Title: Bos taurus PDE12 (2',5'-phosphodiesterase 12)

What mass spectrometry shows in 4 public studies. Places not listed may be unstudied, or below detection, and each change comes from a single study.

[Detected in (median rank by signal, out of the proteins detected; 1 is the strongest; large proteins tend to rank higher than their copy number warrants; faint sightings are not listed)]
blastocyst | rank 1100 of 2000 (1 study)
submandibular gland | rank 2000 of 3100 (1 study)
myoblasts | rank 3000 of 4800 (1 study)
kidney | rank 3300 of 5200 (1 study)

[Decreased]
primary bovine myoblast lines derived from skeletal muscle and expanded in culture | conventional differentiation medium vs undifferentiated myoblasts in myoblast medium | 1.4× (n=2)